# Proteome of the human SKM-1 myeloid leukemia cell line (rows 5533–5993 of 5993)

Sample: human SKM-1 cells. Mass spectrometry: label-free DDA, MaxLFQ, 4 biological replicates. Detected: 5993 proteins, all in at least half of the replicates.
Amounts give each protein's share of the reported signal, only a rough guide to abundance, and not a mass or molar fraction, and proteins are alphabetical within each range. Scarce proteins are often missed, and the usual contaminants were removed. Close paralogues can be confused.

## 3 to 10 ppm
Gene name	Name
ABL2	Tyrosine-protein kinase ABL2
ABRAXAS1	BRCA1-A complex subunit Abraxas 1
ACTMAP	Actin maturation protease
ADGRE2	Adhesion G protein-coupled receptor E2
AGAP2	Arf-GAP with GTPase, ANK repeat and PH domain-containing protein 2
AGFG2	Arf-GAP domain and FG repeat-containing protein 2
AIG1	Androgen-induced gene 1 protein
AKAP10	A-kinase anchor protein 10, mitochondrial
ALDH7A1	Alpha-aminoadipic semialdehyde dehydrogenase
ALKBH8	tRNA (carboxymethyluridine(34)-5-O)-methyltransferase ALKBH8
AMD1	S-adenosylmethionine decarboxylase proenzyme
AMDHD2	N-acetylglucosamine-6-phosphate deacetylase
AP5B1	AP-5 complex subunit beta-1
AUH	Methylglutaconyl-CoA hydratase, mitochondrial
B3GLCT	Beta-1,3-glucosyltransferase
BEND3	BEN domain-containing protein 3
BMP2K	BMP-2-inducible protein kinase
BRD9	Bromodomain-containing protein 9
BRF1	Transcription factor IIIB 90 kDa subunit
C1orf174	UPF0688 protein C1orf174
CAMK1	Calcium/calmodulin-dependent protein kinase type 1
CAPN12	Calpain-12
CAVIN1	Caveolae-associated protein 1
CDKN2C	Cyclin-dependent kinase 4 inhibitor C
CENPS	Centromere protein S
CERS5	Ceramide synthase 5
CHKA	Choline kinase alpha
CHM	Rab proteins geranylgeranyltransferase component A 1
CKAP2L	Cytoskeleton-associated protein 2-like
CLEC5A	C-type lectin domain family 5 member A
COA5	Cytochrome c oxidase assembly factor 5
COL1A1	Collagen alpha-1(I) chain
CREB1/CREM	Cyclic AMP-responsive element-binding protein 1
CYBRD1	Plasma membrane ascorbate-dependent reductase CYBRD1
CYLD	Ubiquitin carboxyl-terminal hydrolase CYLD
CYP4F3	Cytochrome P450 4F3
DESI2	Deubiquitinase DESI2
DNA2	DNA replication ATP-dependent helicase/nuclease DNA2
DOLPP1	Dolichyldiphosphatase 1
DOT1L	Histone-lysine N-methyltransferase, H3 lysine-79 specific
DTX3L	E3 ubiquitin-protein ligase DTX3L
EHD3	EH domain-containing protein 3
EIF4E3	Eukaryotic translation initiation factor 4E type 3
EMC10	ER membrane protein complex subunit 10
ENDOD1	Endonuclease domain-containing 1 protein
EPS8	Epidermal growth factor receptor kinase substrate 8
ESPL1	Separin
EXOG	Nuclease EXOG, mitochondrial
FAM193A	Protein FAM193A
FAM83D	Protein FAM83D
FBXL19	F-box/LRR-repeat protein 19
FIRRM	FIGNL1-interacting regulator of recombination and mitosis
FUT4	Alpha-(1,3)-fucosyltransferase 4
GBP4	Guanylate-binding protein 4
GDPD1	Lysophospholipase D GDPD1
GIMAP1	GTPase IMAP family member 1
GLT8D1	Glycosyltransferase 8 domain-containing protein 1
GORAB	RAB6-interacting golgin
GPM6A	Neuronal membrane glycoprotein M6-a
HEMK2	Methyltransferase HEMK2
HSPG2	Basement membrane-specific heparan sulfate proteoglycan core protein
IDUA	Alpha-L-iduronidase
ING3	Inhibitor of growth protein 3
INTS15	Integrator complex subunit 15
ITGAV	Integrin alpha-V
ITM2A	Integral membrane protein 2A
ITM2C	Integral membrane protein 2C
JMJD1C	Probable JmjC domain-containing histone demethylation protein 2C
KBTBD4	Kelch repeat and BTB domain-containing protein 4
KCTD18	BTB/POZ domain-containing protein KCTD18
KCTD5	BTB/POZ domain-containing protein KCTD5
KIF21B	Kinesin-like protein KIF21B
KLHL36	Kelch-like protein 36
KRTCAP2	Dolichyl-diphosphooligosaccharide--protein glycosyltransferase subunit KCP2
KSR1	Kinase suppressor of Ras 1
KYAT1	Kynurenine--oxoglutarate transaminase 1
LDLRAP1	Low density lipoprotein receptor adapter protein 1
LILRA2	Leukocyte immunoglobulin-like receptor subfamily A member 2
LIN54	Protein lin-54 homolog
LRRC8A	Volume-regulated anion channel subunit LRRC8A
MACO1	Macoilin
MAD2L1BP	MAD2L1-binding protein
MAGEA1	Melanoma-associated antigen 1
MAST3	Microtubule-associated serine/threonine-protein kinase 3
MCRS1	Microspherule protein 1
MED11	Mediator of RNA polymerase II transcription subunit 11
MICAL2	[F-actin]-monooxygenase MICAL2
MINDY1	Ubiquitin carboxyl-terminal hydrolase MINDY-1
MMADHC	Cobalamin trafficking protein CblD
MRM2	rRNA methyltransferase 2, mitochondrial
MRTFB	Myocardin-related transcription factor B
MTERF3	Transcription termination factor 3, mitochondrial
MTMR12	Myotubularin-related protein 12
MUL1	Mitochondrial ubiquitin ligase activator of NFKB 1
MVB12A	Multivesicular body subunit 12A
NAA16	N-alpha-acetyltransferase 16, NatA auxiliary subunit
NAALAD2	N-acetylated-alpha-linked acidic dipeptidase 2
NAGLU	Alpha-N-acetylglucosaminidase
NANP	N-acylneuraminate-9-phosphatase
NCAPH2	Condensin-2 complex subunit H2
NCR3LG1	Natural cytotoxicity triggering receptor 3 ligand 1
NDUFAF5	Arginine-hydroxylase NDUFAF5, mitochondrial
NEK3	Serine/threonine-protein kinase Nek3
NKAPD1	Uncharacterized protein NKAPD1
NLRC5	Protein NLRC5
NOL12	Nucleolar protein 12
NRP2	Neuropilin-2
NT5C3B	7-methylguanosine phosphate-specific 5'-nucleotidase
OCLN	Occludin
OSGEPL1	tRNA N6-adenosine threonylcarbamoyltransferase, mitochondrial
PACC1	Proton-activated chloride channel
PARP2	Poly [ADP-ribose] polymerase 2
PDE6D	Retinal rod rhodopsin-sensitive cGMP 3',5'-cyclic phosphodiesterase subunit delta
PDK2	[Pyruvate dehydrogenase (acetyl-transferring)] kinase isozyme 2, mitochondrial
PGM2L1	Glucose 1,6-bisphosphate synthase
PHF21A	PHD finger protein 21A
PIP4K2B	Phosphatidylinositol 5-phosphate 4-kinase type-2 beta
PITPNM1	Membrane-associated phosphatidylinositol transfer protein 1
PLA2G15	Lysosomal phospholipase A and acyltransferase
PLPP6	Polyisoprenoid diphosphate/phosphate phosphohydrolase PLPP6
PPCDC	Phosphopantothenoylcysteine decarboxylase
PPFIBP2	Liprin-beta-2
PPM1H	Protein phosphatase 1H
PPT2	Lysosomal thioesterase PPT2
PRKCE	Protein kinase C epsilon type
PRMT6	Protein arginine N-methyltransferase 6
PXDN	Peroxidasin homolog
RAB22A	Ras-related protein Rab-22A
RAB24	Ras-related protein Rab-24
RAB33B	Ras-related protein Rab-33B
RABL2B/RABL2A	Rab-like protein 2B
RAD54L2	Helicase ARIP4
RBM23	Probable RNA-binding protein 23
REST	RE1-silencing transcription factor
RFXANK	DNA-binding protein RFXANK
RIPK2	Receptor-interacting serine/threonine-protein kinase 2
RIPK3	Receptor-interacting serine/threonine-protein kinase 3
RNF138	E3 ubiquitin-protein ligase RNF138
RNFT1	E3 ubiquitin-protein ligase RNFT1
RNPC3	RNA-binding region-containing protein 3
RPP25L	Ribonuclease P protein subunit p25-like protein
SCARA5	Scavenger receptor class A member 5
SENP1	Sentrin-specific protease 1
SETMAR	Histone-lysine N-methyltransferase SETMAR
SLC20A2	Sodium-dependent phosphate transporter 2
SLC25A17	Peroxisomal membrane protein PMP34
SLC30A5	Proton-coupled zinc antiporter SLC30A5
SLC35E1	Solute carrier family 35 member E1
SLC9A1	Sodium/hydrogen exchanger 1
SMG5	Nonsense-mediated mRNA decay factor SMG5
SMIM15	Small integral membrane protein 15
SPAG1	Sperm-associated antigen 1
SPTB	Spectrin beta chain, erythrocytic
SREK1IP1	Protein SREK1IP1
SRXN1	Sulfiredoxin-1
SS18	Protein SSXT
SYNE2	Nesprin-2
TARS3	Threonine--tRNA ligase 2, cytoplasmic
TBPL1	TATA box-binding protein-like 1
TBXAS1	Thromboxane-A synthase
TGS1	Trimethylguanosine synthase
TMBIM6	Bax inhibitor 1
TMEM164	Transmembrane protein 164
TMEM179B	Transmembrane protein 179B
TMT1A	Thiol S-methyltransferase TMT1A
TPRN	Taperin
TRAPPC2L	Trafficking protein particle complex subunit 2-like protein
TSEN34	tRNA-splicing endonuclease subunit Sen34
TTC5	Tetratricopeptide repeat protein 5
TTPAL	Alpha-tocopherol transfer protein-like
UBA7	Ubiquitin-like modifier-activating enzyme 7
USF2	Upstream stimulatory factor 2
WDFY2	WD repeat and FYVE domain-containing protein 2
WDR73	Integrator complex assembly factor WDR73
WRAP53	Telomerase Cajal body protein 1
YIF1B	Protein YIF1B
YIPF6	Protein YIPF6
YPEL5	Protein yippee-like 5
ZBTB33	Transcriptional regulator Kaiso
ZFAND5	AN1-type zinc finger protein 5
ZFTRAF1	Zinc finger TRAF-type-containing protein 1
ZNF48	Zinc finger protein 48
ZNF512B	Zinc finger protein 512B
ZNF629	Zinc finger protein 629
ZNRF2	E3 ubiquitin-protein ligase ZNRF2

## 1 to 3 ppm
Gene	Name
ABHD5	1-acylglycerol-3-phosphate O-acyltransferase ABHD5
ABI2	Abl interactor 2
ACCS	1-aminocyclopropane-1-carboxylate synthase-like protein 1
ADGRL2	Adhesion G protein-coupled receptor L2
AFMID	Kynurenine formamidase
AGPAT1	1-acyl-sn-glycerol-3-phosphate acyltransferase alpha
ALKBH3	Alpha-ketoglutarate-dependent dioxygenase alkB homolog 3
ANKRD13D	Ankyrin repeat domain-containing protein 13D
ANKRD46	Ankyrin repeat domain-containing protein 46
AP4B1	AP-4 complex subunit beta-1
AP4M1	AP-4 complex subunit mu-1
APOBEC3G	DNA dC->dU-editing enzyme APOBEC-3G
ARSA	Arylsulfatase A
ATF7	Cyclic AMP-dependent transcription factor ATF-7
ATG2B	Autophagy-related protein 2 homolog B
ATP23	Mitochondrial inner membrane protease ATP23 homolog
ATXN7L3B	Ataxin-7-like protein 3B
BACH1	Transcription regulator protein BACH1
BAHD1	Bromo adjacent homology domain-containing 1 protein
BDH2	Dehydrogenase/reductase SDR family member 6
BET1L	BET1-like protein
BNIP3	BCL2/adenovirus E1B 19 kDa protein-interacting protein 3
BPI	Bactericidal permeability-increasing protein
C19orf47	Uncharacterized protein C19orf47
C9orf40	Uncharacterized protein C9orf40
CARD6	Caspase recruitment domain-containing protein 6
CASP9	Caspase-9
CCM2	Cerebral cavernous malformations 2 protein
CDC42EP3	Cdc42 effector protein 3
CENPQ	Centromere protein Q
CENPT	Centromere protein T
CENPU	Centromere protein U
CEP120	Centrosomal protein of 120 kDa
CEP76	Centrosomal protein of 76 kDa
CEP97	Centrosomal protein of 97 kDa
CHCHD1	Small ribosomal subunit protein mS37
CHTF8	Chromosome transmission fidelity protein 8 homolog
CIC	Protein capicua homolog
CLN5	Bis(monoacylglycero)phosphate synthase CLN5
COA1	Cytochrome c oxidase assembly factor 1 homolog
COMTD1	Catechol O-methyltransferase domain-containing protein 1
CRK	Adapter molecule crk
CSNK1E	Casein kinase I isoform epsilon
CSNK1G1	Casein kinase I isoform gamma-1
CTU1	Cytoplasmic tRNA 2-thiolation protein 1
DDX11	ATP-dependent DNA helicase DDX11
DENND11	DENN domain-containing protein 11
DENND1A	DENN domain-containing protein 1A
DHDDS	Dehydrodolichyl diphosphate synthase complex subunit DHDDS
DHRS11	Dehydrogenase/reductase SDR family member 11
DHX40	Probable ATP-dependent RNA helicase DHX40
DNAJB4	DnaJ homolog subfamily B member 4
DNASE2	Deoxyribonuclease-2-alpha
DVL2	Segment polarity protein dishevelled homolog DVL-2
EAF1	ELL-associated factor 1
EDRF1	Erythroid differentiation-related factor 1
EFNB1	Ephrin-B1
EHBP1	EH domain-binding protein 1
ERCC5	DNA excision repair protein ERCC-5
EXD2	Exonuclease 3'-5' domain-containing protein 2
EXTL2	Exostosin-like 2
FAM169A	Soluble lamin-associated protein of 75 kDa
FAM241A	Uncharacterized protein FAM241A
FASTKD3	FAST kinase domain-containing protein 3, mitochondrial
FBXO45	F-box/SPRY domain-containing protein 1
FBXW2	F-box/WD repeat-containing protein 2
FCHSD1	F-BAR and double SH3 domains protein 1
FDX2	Ferredoxin-2, mitochondrial
FKBP7	Peptidyl-prolyl cis-trans isomerase FKBP7
FLCN	Folliculin
FMNL2	Formin-like protein 2
GALNT14	Polypeptide N-acetylgalactosaminyltransferase 14
GDPGP1	GDP-D-glucose phosphorylase 1
GGT5	Glutathione hydrolase 5 proenzyme
GID4	Glucose-induced degradation protein 4 homolog
GOLGA8R	Golgin subfamily A member 8R
GRAMD1A	Protein Aster-A
GSTZ1	Maleylacetoacetate isomerase
GTF2H5	General transcription factor IIH subunit 5
GTF3A	Transcription factor IIIA
HJURP	Holliday junction recognition protein
ICMT	Protein-S-isoprenylcysteine O-methyltransferase
ID1	DNA-binding protein inhibitor ID-1
IGFBP4	Insulin-like growth factor-binding protein 4
ING4	Inhibitor of growth protein 4
INTS6L	Integrator complex subunit 6-like
IQSEC1	IQ motif and SEC7 domain-containing protein 1
JAK3	Tyrosine-protein kinase JAK3
JARID2	Protein Jumonji
JUP	Junction plakoglobin
KDM4A	Lysine-specific demethylase 4A
KIAA0319L	Dyslexia-associated protein KIAA0319-like protein
KLHDC3	Kelch domain-containing protein 3
LARP1B	La-related protein 1B
LCMT2	tRNA wybutosine-synthesizing protein 4
LONP2	Lon protease homolog 2, peroxisomal
LRP1	Prolow-density lipoprotein receptor-related protein 1
LRRC14	Leucine-rich repeat-containing protein 14
LZTR1	Leucine-zipper-like transcriptional regulator 1
MALT1	Mucosa-associated lymphoid tissue lymphoma translocation protein 1
MAP4K5	Mitogen-activated protein kinase kinase kinase kinase 5
MAPK7	Mitogen-activated protein kinase 7
MAPRE3	Microtubule-associated protein RP/EB family member 3
MARCHF6	E3 ubiquitin-protein ligase MARCHF6
MBIP	MAP3K12-binding inhibitory protein 1
MEA1	Male-enhanced antigen 1
MEF2C	Myocyte-specific enhancer factor 2C
MFAP3/MFAP3L	Microfibril-associated glycoprotein 3
MGAT5	Alpha-1,6-mannosylglycoprotein 6-beta-N-acetylglucosaminyltransferase A
MMAA	Methylmalonic aciduria type A protein, mitochondrial
MMAB	Corrinoid adenosyltransferase MMAB
MND1	Meiotic nuclear division protein 1 homolog
MPV17L2	Mpv17-like protein 2
MRPS21	Small ribosomal subunit protein bS21m
MTMR9	Myotubularin-related protein 9
MTRES1	Mitochondrial transcription rescue factor 1
MTX3	Metaxin-3
MYL6B	Myosin light chain 6B
NAA30	N-alpha-acetyltransferase 30
NAA38	N-alpha-acetyltransferase 38, NatC auxiliary subunit
NAA80	N-alpha-acetyltransferase 80
NABP2	SOSS complex subunit B1
NARF	Nuclear prelamin A recognition factor
NAV3	Neuron navigator 3
NEMP1	Nuclear envelope integral membrane protein 1
NEU3	Sialidase-3
NLRP3	NACHT, LRR and PYD domains-containing protein 3
NME7	Nucleoside diphosphate kinase homolog 7
NTAN1	Protein N-terminal asparagine amidohydrolase
NUDT18	8-oxo-dGDP phosphatase NUDT18
OAS3	2'-5'-oligoadenylate synthase 3
OBI1	ORC ubiquitin ligase 1
ODF2	Outer dense fiber protein 2
ORAI1	Calcium release-activated calcium channel protein 1
OXNAD1	Oxidoreductase NAD-binding domain-containing protein 1
PARP9	Protein mono-ADP-ribosyltransferase PARP9
PDE4D	3',5'-cyclic-AMP phosphodiesterase 4D
PDE4DIP	Myomegalin
PDZD11	PDZ domain-containing protein 11
PEX6	Peroxisomal ATPase PEX6
PFKFB3	6-phosphofructo-2-kinase/fructose-2,6-bisphosphatase 3
PHF23	PHD finger protein 23
PIGN	GPI ethanolamine phosphate transferase 1
PKNOX1	Homeobox protein PKNOX1
PLEKHM2	Pleckstrin homology domain-containing family M member 2
POLM	DNA-directed DNA/RNA polymerase mu
POLR2K	DNA-directed RNA polymerases I, II, and III subunit RPABC4
POLR3F	DNA-directed RNA polymerase III subunit RPC6
POMGNT2	Protein O-linked-mannose beta-1,4-N-acetylglucosaminyltransferase 2
POT1	Protection of telomeres protein 1
PRAG1	Inactive tyrosine-protein kinase PRAG1
PRKAR1B	cAMP-dependent protein kinase type I-beta regulatory subunit
PROS1	Vitamin K-dependent protein S
PRRC2B	Protein PRRC2B
PTAR1	Protein prenyltransferase alpha subunit repeat-containing protein 1
PURB	Transcriptional regulator protein Pur-beta
PXN	Paxillin
RAB28	Ras-related protein Rab-28
RAB38	Ras-related protein Rab-38
RAB5IF	GEL complex subunit OPTI
RABAC1	Prenylated Rab acceptor protein 1
RAD51C	DNA repair protein RAD51 homolog 3
RAI1	Retinoic acid-induced protein 1
RANBP10	Ran-binding protein 10
RANBP6	Ran-binding protein 6
RANGRF	Ran guanine nucleotide release factor
RAP1GAP2	Rap1 GTPase-activating protein 2
RASSF7	Ras association domain-containing protein 7
RC3H1	Roquin-1
RELCH	RAB11-binding protein RELCH
RFXAP	Regulatory factor X-associated protein
RICTOR	Rapamycin-insensitive companion of mTOR
RMI1	RecQ-mediated genome instability protein 1
RNF13	E3 ubiquitin-protein ligase RNF13
RNF31	E3 ubiquitin-protein ligase RNF31
ROBO1	Roundabout homolog 1
RPAIN	RPA-interacting protein
SAMD4B	Protein Smaug homolog 2
SELENON	Selenoprotein N
SELENOT	Thioredoxin reductase-like selenoprotein T
SEPSECS	O-phosphoseryl-tRNA(Sec) selenium transferase
SERPINE2	Glia-derived nexin
SIGLEC9	Sialic acid-binding Ig-like lectin 9
SIN3B	Paired amphipathic helix protein Sin3b
SIRT3	NAD-dependent protein deacetylase sirtuin-3, mitochondrial
SLC12A7	Solute carrier family 12 member 7
SLC26A6	Solute carrier family 26 member 6
SLC2A6	Solute carrier family 2, facilitated glucose transporter member 6
SLC30A6	Zinc transporter 6
SLC35F6	Solute carrier family 35 member F6
SLC37A4	Glucose-6-phosphate exchanger SLC37A4
SLC38A9	Neutral amino acid transporter 9
SLC39A9	Zinc transporter ZIP9
SLC66A3	Solute carrier family 66 member 3
SLC67A1	Solute carrier family 67 member A1
SLC7A2	Cationic amino acid transporter 2
SLITRK5	SLIT and NTRK-like protein 5
SMPD2	Sphingomyelin phosphodiesterase 2
SNRNP27	U4/U6.U5 small nuclear ribonucleoprotein 27 kDa protein
SNX11	Sorting nexin-11
SOS1	Son of sevenless homolog 1
SSBP4	Single-stranded DNA-binding protein 4
STAMBPL1	AMSH-like protease
STK32C	Serine/threonine-protein kinase 32C
STON2	Stonin-2
STX10	Syntaxin-10
STX11	Syntaxin-11
SUPT20H	Transcription factor SPT20 homolog
SV2A	Synaptic vesicle glycoprotein 2A
SYNJ2BP	Synaptojanin-2-binding protein
TAF1	Transcription initiation factor TFIID subunit 1
TAF1C	TATA box-binding protein-associated factor RNA polymerase I subunit C
TANC1	Protein TANC1
TBC1D10A	TBC1 domain family member 10A
TBC1D17	TBC1 domain family member 17
TDRD7	Tudor domain-containing protein 7
TENT2	Poly(A) RNA polymerase GLD2
TICRR	Treslin
TIFAB	TRAF-interacting protein with FHA domain-containing protein B
TLE5	TLE family member 5
TMEM106B	Transmembrane protein 106B
TMEM160	Transmembrane protein 160
TMEM230	Transmembrane protein 230
TMEM245	Transmembrane protein 245
TNFRSF10A	Tumor necrosis factor receptor superfamily member 10A
TNFRSF10B	Tumor necrosis factor receptor superfamily member 10B
TNRC18	Trinucleotide repeat-containing gene 18 protein
TOM1L1	TOM1-like protein 1
TPRG1L	Tumor protein p63-regulated gene 1-like protein
TRAPPC6B	Trafficking protein particle complex subunit 6B
TRERF1	Transcriptional-regulating factor 1
TRPS1	Zinc finger transcription factor Trps1
TSPAN15	Tetraspanin-15
TTC33	Tetratricopeptide repeat protein 33
TTYH3	Protein tweety homolog 3
TXNIP	Thioredoxin-interacting protein
UBAP1	Ubiquitin-associated protein 1
UBE2J2	Ubiquitin-conjugating enzyme E2 J2
UCKL1	Uridine-cytidine kinase-like 1
UEVLD	Ubiquitin-conjugating enzyme E2 variant 3
VHL	von Hippel-Lindau disease tumor suppressor
VPS13B	Intermembrane lipid transfer protein VPS13B
VTI1A	Vesicle transport through interaction with t-SNAREs homolog 1A
WDFY3	WD repeat and FYVE domain-containing protein 3
WDR13	WD repeat-containing protein 13
WDR45B	WD repeat domain phosphoinositide-interacting protein 3
WDR62	WD repeat-containing protein 62
YEATS2	YEATS domain-containing protein 2
YES1	Tyrosine-protein kinase Yes
ZBTB21	Zinc finger and BTB domain-containing protein 21
ZBTB34	Zinc finger and BTB domain-containing protein 34
ZBTB40	Zinc finger and BTB domain-containing protein 40
ZFYVE19	Abscission/NoCut checkpoint regulator
ZHX2	Zinc fingers and homeoboxes protein 2
ZHX3	Zinc fingers and homeoboxes protein 3
ZNF121	Zinc finger protein 121
ZNF362	Zinc finger protein 362
ZNF385A	Zinc finger protein 385A
ZNF428	Zinc finger protein 428
ZNF430	Zinc finger protein 430
ZNF511	Zinc finger protein 511
ZNF644	Zinc finger protein 644

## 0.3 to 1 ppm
Gene name	Protein
ARL5B	ADP-ribosylation factor-like protein 5B
DVL3	Segment polarity protein dishevelled homolog DVL-3
IP6K1	Inositol hexakisphosphate kinase 1
ITFG2	KICSTOR complex protein ITFG2
MFNG	Beta-1,3-N-acetylglucosaminyltransferase manic fringe
NDUFAF6	NADH dehydrogenase (ubiquinone) complex I, assembly factor 6
RAB6B	Ras-related protein Rab-6B
SH3TC1	SH3 domain and tetratricopeptide repeat-containing protein 1
SLC25A30	Kidney mitochondrial carrier protein 1
TEP1	Telomerase protein component 1
TFE3	Transcription factor E3
TRAM2	Translocating chain-associated membrane protein 2
YBEY	Endoribonuclease YbeY
YIPF3	Protein YIPF3